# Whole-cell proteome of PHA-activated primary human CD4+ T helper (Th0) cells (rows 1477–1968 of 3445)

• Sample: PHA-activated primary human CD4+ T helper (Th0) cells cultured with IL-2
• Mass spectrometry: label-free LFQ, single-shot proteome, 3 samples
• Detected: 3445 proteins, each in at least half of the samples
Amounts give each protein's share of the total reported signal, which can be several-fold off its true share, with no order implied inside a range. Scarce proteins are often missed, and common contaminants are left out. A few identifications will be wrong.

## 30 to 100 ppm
• A1BG [P04217]
• AAK1 [Q2M2I8]
• AASDHPPT [Q9NRN7]
• ABI1 [Q8IZP0]
• ABI3 [Q9P2A4]
• ACAA1 [P09110]
• ACAD9 [Q9H845]
• ACADSB [P45954]
• ACOT9 [Q9Y305]
• ACSL4 [O60488]
• ACSL5 [Q9ULC5]
• ACYP1 [P07311]
• ADGRE5 [P48960]
• ADI1 [Q9BV57]
• ADPGK [Q9BRR6]
• ADPRS [Q9NX46]
• AFG3L2 [Q9Y4W6]
• AGL [P35573]
• AGO1 [Q9UL18]
• AGPS [O00116]
• AHCYL2 [Q96HN2]
• AIMP2 [Q13155]
• AKAP13 [Q12802]
• AKR7A2 [O43488]
• ALAD [P13716]
• ALOX5AP [P20292]
• AP1G2 [O75843]
• AP3M1 [Q9Y2T2]
• APOBEC3G [Q9HC16]
• AQR [O60306]
• ARF5 [P84085]
• ARHGAP30 [Q7Z6I6]
• ARL8B [Q9NVJ2]
• ARMT1 [Q9H993]
• ARRB2 [P32121]
• ASMTL [O95671]
• ATOX1 [O00244]
• ATP13A1 [Q9HD20]
• ATP5ME [P56385]
• ATP5MK [Q96IX5]
• ATP5PF [P18859]
• ATP6V1E1 [P36543]
• ATP6V1G1/ATP6V1G2 [O75348]
• ATXN10 [Q9UBB4]
• BCAT2 [O15382]
• BRD4 [O60885]
• BRK1 [Q8WUW1]
• BST2 [Q10589]
• BYSL [Q13895]
• BZW2 [Q9Y6E2]
• C9orf78 [Q9NZ63]
• CALU [O43852]
• CAMK2D [Q13557]
• CAMK4 [Q16566]
• CARD11 [Q9BXL7]
• CARMIL2 [Q6F5E8]
• CBR3 [O75828]
• CD48 [P09326]
• CD55 [P08174]
• CDC73 [Q6P1J9]
• CDK2 [P24941]
• CEBPZ [Q03701]
• CELF1 [Q92879]
• CERS2 [Q96G23]
• CFH [P08603]
• CGAS [Q8N884]
• CIRBP [Q14011]
• CISD1 [Q9NZ45]
• CISD2 [Q8N5K1]
• CLASP1 [Q7Z460]
• CLPP [Q16740]
• CLPX [O76031]
• CNOT9 [Q92600]
• CNP [P09543]
• COASY [Q13057]
• COMT [P21964]
• COPS6 [Q7L5N1]
• COPS7B [Q9H9Q2]
• COPS8 [Q99627]
• COX6B1 [P14854]
• COX7A2 [P14406]
• CPSF1 [Q10570]
• CPSF2 [Q9P2I0]
• CPSF3 [Q9UKF6]
• CPT1A [P50416]
• CRYZ [Q08257]
• CSNK1A1 [P48729]
• CSTF3 [Q12996]
• CTNNBL1 [Q8WYA6]
• CTSA [P10619]
• CTSH [P09668]
• CUL2 [Q13617]
• CWF19L1 [Q69YN2]
• CYBA [P13498]
• CYC1 [P08574]
• DCAF1 [Q9Y4B6]
• DCTPP1 [Q9H773]
• DDB2 [Q92466]
• DFFA [O00273]
• DHX16 [O60231]
• DIMT1 [Q9UNQ2]
• DNTTIP2 [Q5QJE6]
• DPM1 [O60762]
• DYNC2H1 [Q8NCM8]
• DYNLRB1 [Q9NP97]
• EBNA1BP2 [Q99848]
• ECHDC1 [Q9NTX5]
• ECI1 [P42126]
• EEA1 [Q15075]
• EEF1E1 [O43324]
• EEFSEC [P57772]
• EIF2AK2 [P19525]
• EIF2B1 [Q14232]
• EIF2B2 [P49770]
• EIF2B5 [Q13144]
• EIF4A2 [Q14240]
• ELAC2 [Q9BQ52]
• EMG1 [Q92979]
• EML3 [Q32P44]
• EPS15 [P42566]
• EPS15L1 [Q9UBC2]
• ESYT2 [A0FGR8]
• EXOSC10 [Q01780]
• EXOSC3 [Q9NQT5]
• FAHD2A/FAHD2B [Q96GK7]
• FAM162A [Q96A26]
• FAM98B [Q52LJ0]
• FANCI [Q9NVI1]
• FGD3 [Q5JSP0]
• FHL1 [Q13642]
• FIP1L1 [Q6UN15]
• FKBP2 [P26885]
• FKBP8 [Q14318]
• FLNB [O75369]
• FNTA [P49354]
• FRYL [O94915]
• FTSJ3 [Q8IY81]
• FXN [Q16595]
• FXR1 [P51114]
• FYN/YES1 [P06241]
• GAK [O14976]
• GALK1 [P51570]
• GAPVD1 [Q14C86]
• GAR1 [Q9NY12]
• GATAD2B [Q8WXI9]
• GBE1 [Q04446]
• GBF1 [Q92538]
• GCDH [Q92947]
• GCLM [P48507]
• GET3 [O43681]
• GFUS [Q13630]
• GIMAP7 [Q8NHV1]
• GLYR1 [Q49A26]
• GMPPA [Q96IJ6]
• GNAI3 [P08754]
• GNAS [P63092]
• GNL1 [P36915]
• GNL3 [Q9BVP2]
• GNPDA1 [P46926]
• GOLGA3 [Q08378]
• GOLPH3 [Q9H4A6]
• GORASP2 [Q9H8Y8]
• GPKOW [Q92917]
• GPRIN3 [Q6ZVF9]
• GPSM3 [Q9Y4H4]
• GPX4 [P36969]
• GRIPAP1 [Q4V328]
• GRK6 [P43250]
• GRWD1 [Q9BQ67]
• GTF2F1 [P35269]
• GTF2F2 [P13984]
• GTPBP4 [Q9BZE4]
• GUK1 [Q16774]
• GYG1 [P46976]
• H1-1 [Q02539]
• HAGH [Q16775]
• HDGFL2 [Q7Z4V5]
• HEBP2 [Q9Y5Z4]
• HEXB [P07686]
• HGS [O14964]
• HLA-DRA [P01903]
• HLA-F [P30511]
• HMGCL [P35914]
• HNRNPLL [Q8WVV9]
• HOOK3 [Q86VS8]
• HSD17B12 [Q53GQ0]
• ICAM3 [P32942]
• IDH1 [O75874]
• IDH3B [O43837]
• IFI35 [P80217]
• IGBP1 [P78318]
• IGF2R [P11717]
• IKBKB [O14920]
• IKBKG [Q9Y6K9]
• INPP4A [Q96PE3]
• IPO9 [Q96P70]
• ISG15 [P05161]
• ITPA [Q9BY32]
• IVNS1ABP [Q9Y6Y0]
• IWS1 [Q96ST2]
• JPT2 [Q9H910]
• KDM2A [Q9Y2K7]
• KRR1 [Q13601]
• LAMTOR5 [O43504]
• LANCL1 [O43813]
• LGALS3BP [Q08380]
• LPCAT1 [Q8NF37]
• LRRC40 [Q9H9A6]
• LSG1 [Q9H089]
• LSM14A [Q8ND56]
• LSM3 [P62310]
• LSM4 [Q9Y4Z0]
• LSM8 [O95777]
• LUC7L3 [O95232]
• RRM domain-containing protein (M0QYT0)
• MAGT1 [Q9H0U3]
• MAN2B1 [O00754]
• MAP1S [Q66K74]
• MAVS [Q7Z434]
• MBD2 [Q9UBB5]
• MCMBP [Q9BTE3]
• MCTS1 [Q9ULC4]
• MGMT [P16455]
• MIX23 [Q4VC31]
• MMUT [P22033]
• MOGS [Q13724]
• MPHOSPH10 [O00566]
• MPI [P34949]
• MRI1 [Q9BV20]
• MRPL11 [Q9Y3B7]
• MRPL58 [Q14197]
• MTHFD1L [Q6UB35]
• MYO9B [Q13459]
• MZB1 [Q8WU39]
• NAA50 [Q9GZZ1]
• NAGK [Q9UJ70]
• NCOR1 [O75376]
• NDUFA5 [Q16718]
• NDUFA7 [O95182]
• NDUFA8 [P51970]
• NDUFA9 [Q16795]
• NDUFB4 [O95168]
• NDUFS3 [O75489]
• NDUFS6 [O75380]
• NDUFV2 [P19404]
• NECAP2 [Q9NVZ3]
• NEK7 [Q8TDX7]
• NEK9 [Q8TD19]
• NELFE [P18615]
• NFATC2 [Q13469]
• NGDN [Q8NEJ9]
• NHP2 [Q9NX24]
• NIBAN2 [Q96TA1]
• NIFK [Q9BYG3]
• NIT1 [Q86X76]
• NOC2L [Q9Y3T9]
• NOL6 [Q9H6R4]
• NOSIP [Q9Y314]
• NPC2 [P61916]
• NPTN [Q9Y639]
• NRAS [P01111]
• NUDCD2 [Q8WVJ2]
• NUP107 [P57740]
• NUP155 [O75694]
• NUP160 [Q12769]
• NUP35 [Q8NFH5]
• NUP54 [Q7Z3B4]
• NUP85 [Q9BW27]
• OAS3 [Q9Y6K5]
• OCIAD1 [Q9NX40]
• OCIAD2 [Q56VL3]
• ORM1 [P02763]
• OSBP [P22059]
• OSBPL8 [Q9BZF1]
• OSGEP [Q9NPF4]
• PACSIN2 [Q9UNF0]
• PAFAH1B1 [P43034]
• PAFAH1B3 [Q15102]
• PAPSS1 [O43252]
• PARP4 [Q9UKK3]
• PARP9 [Q8IXQ6]
• PARVG [Q9HBI0]
• PAXX [Q9BUH6]
• PBRM1 [Q86U86]
• PBXIP1 [Q96AQ6]
• PCLAF [Q15004]
• PDCD6 [O75340]
• PDE12 [Q6L8Q7]
• PDHB [P11177]
• PDLIM1 [O00151]
• PELP1 [Q8IZL8]
• PGAM5 [Q96HS1]
• PGP [A6NDG6]
• PGRMC1 [O00264]
• PGRMC2 [O15173]
• PHF5A [Q7RTV0]
• PHPT1 [Q9NRX4]
• PICALM [Q13492]
• PIK3CD [O00329]
• PIK3R1 [P27986]
• PMM2 [O15305]
• PMPCB [O75439]
• POLDIP2 [Q9Y2S7]
• POLR2E [P19388]
• PPIH [O43447]
• PPIL3 [Q9H2H8]
• PPM1A [P35813]
• PPP1CC [P36873]
• PPP2R1B [P30154]
• PPP5C [P53041]
• PPP6R3 [Q5H9R7]
• PPWD1 [Q96BP3]
• PQBP1 [O60828]
• PREP [P48147]
• PREX1 [Q8TCU6]
• PRKACA [P17612]
• PRMT3 [O60678]
• PRP4K [Q13523]
• PRPF3 [O43395]
• PRPF38A [Q8NAV1]
• PRPF40A [O75400]
• PRPS2 [P11908]
• PRPSAP2 [O60256]
• PSD4 [Q8NDX1]
• PSMF1 [Q92530]
• PSMG1 [O95456]
• PSMG2 [Q969U7]
• PTBP3 [O95758]
• PTCD3 [Q96EY7]
• PTPA [Q15257]
• PTPN11 [Q06124]
• PTPN7 [P35236]
• PUM2 [Q8TB72]
• PUM3 [Q15397]
• PUS1 [Q9Y606]
• PXN [P49023]
• PYCR2 [Q96C36]
• PYM1 [Q9BRP8]
• RAB21 [Q9UL25]
• RAB2A/RAB2B [P61019]
• RAB35 [Q15286]
• RAB3GAP2 [Q9H2M9]
• RAB8B [Q92930]
• RABGGTA [Q92696]
• RABIF [P47224]
• RAD23A [P54725]
• RALA [P11233]
• RBM10 [P98175]
• RBM15 [Q96T37]
• RBM22 [Q9NW64]
• RDH11 [Q8TC12]
• RELA [Q04206]
• RER1 [O15258]
• RIC8A [Q9NPQ8]
• RIF1 [Q5UIP0]
• RNASEH2B [Q5TBB1]
• RNASEH2C [Q8TDP1]
• RNASET2 [O00584]
• RNF20 [Q5VTR2]
• RNPS1 [Q15287]
• RO60 [P10155]
• RPF2 [Q9H7B2]
• RPIA [P49247]
• RPL22L1 [Q6P5R6]
• RPL7L1 [Q6DKI1]
• RPS6KA5 [O75582]
• RRP1B [Q14684]
• RSU1 [Q15404]
• RTCA [O00442]
• RTF1 [Q92541]
• RTF2 [Q9BY42]
• RTN3 [O95197]
• S100P [P25815]
• SAFB2 [Q14151]
• SAMD9 [Q5K651]
• SAMM50 [Q9Y512]
• SAMSN1 [Q9NSI8]
• SAP18 [O00422]
• SBF1 [O95248]
• SEC11A [P67812]
• SEC16A [O15027]
• SEC22B [O75396]
• SEC23A [Q15436]
• SEC23IP [Q9Y6Y8]
• SEC61A1 [P61619]
• SEC63 [Q9UGP8]
• SEMA4D [Q92854]
• SEPTIN11 [Q9NVA2]
• SERPINA3 [P01011]
• SERPINB6 [P35237]
• SH3GLB1 [Q9Y371]
• SH3GLB2 [Q9NR46]
• SHMT1 [P34896]
• SIN3A [Q96ST3]
• SKAP1 [Q86WV1]
• SLC16A1 [P53985]
• SLC25A1 [P53007]
• SLC2A1 [P11166]
• SMARCC1 [Q92922]
• SMARCD2 [Q92925]
• SMARCE1 [Q969G3]
• SMNDC1 [O75940]
• SMS [P52788]
• SNAP29 [O95721]
• SNRPB2 [P08579]
• SNRPG/SNRPGP15 [P62308]
• SNX3 [O60493]
• SNX5 [Q9Y5X3]
• SPAG7 [O75391]
• SPC24 [Q8NBT2]
• SPOCK2 [Q92563]
• SRA1 [Q9HD15]
• SRRM1 [Q8IYB3]
• SRSF5 [Q13243]
• STAG2 [Q8N3U4]
• STAT4 [Q14765]
• STAU1 [O95793]
• STK26 [Q9P289]
• STK39 [Q9UEW8]
• STRN [O43815]
• STT3A [P46977]
• STT3B [Q8TCJ2]
• STXBP3 [O00186]
• SUCLA2 [Q9P2R7]
• SUPT6H [Q7KZ85]
• SYMPK [Q92797]
• SZRD1 [Q7Z422]
• TAOK3 [Q9H2K8]
• TBC1D15 [Q8TC07]
• TBCD [Q9BTW9]
• TBRG4 [Q969Z0]
• THEMIS [Q8N1K5]
• THOP1 [P52888]
• TIA1 [P31483]
• TIMM13 [Q9Y5L4]
• TIMM44 [O43615]
• TMED2 [Q15363]
• TMED4 [Q7Z7H5]
• TMED7/TICAM2 [Q9Y3B3]
• TMEM109 [Q9BVC6]
• TNFAIP8 [O95379]
• TNPO3 [Q9Y5L0]
• TOM1 [O60784]
• TOMM22 [Q9NS69]
• TOMM40 [O96008]
• TRAF1 [Q13077]
• TRAPPC3 [O43617]
• TRIM21 [P19474]
• TRIP12 [Q14669]
• TRIR [Q9BQ61]
• TRMT10C [Q7L0Y3]
• TSFM [P43897]
• TSNAX [Q99598]
• TSR1 [Q2NL82]
• TXNDC12 [O95881]
• UBA7 [P41226]
• UBE2A [P49459]
• UBE2S [Q16763]
• UBLCP1 [Q8WVY7]
• UBQLN4 [Q9NRR5]
• UBR7 [Q8N806]
• UFL1 [O94874]
• UFM1 [P61960]
• UQCRB [P14927]
• UQCRQ [O14949]
• USP10 [Q14694]
• USP24 [Q9UPU5]
• USP39 [Q53GS9]
• VBP1 [P61758]
• VCPIP1 [Q96JH7]
• VPS26A [O75436]
• VPS33A [Q96AX1]
• VPS4A [Q9UN37]
• WAPL [Q7Z5K2]
• WASF2 [Q9Y6W5]
• WASHC4 [Q2M389]
• WDR12 [Q9GZL7]
• WDR18 [Q9BV38]
• WDR36 [Q8NI36]
• WDR44 [Q5JSH3]
• WDR5 [P61964]
• WDR82 [Q6UXN9]
• WNK1 [Q9H4A3]
• XPO5 [Q9HAV4]
• XRCC1 [P18887]
• YLPM1 [P49750]
• ZC3H11A [O75152]
• ZC3H15 [Q8WU90]
• ZC3H4 [Q9UPT8]
• ZCCHC8 [Q6NZY4]
• ZFR [Q96KR1]
• ZMPSTE24 [O75844]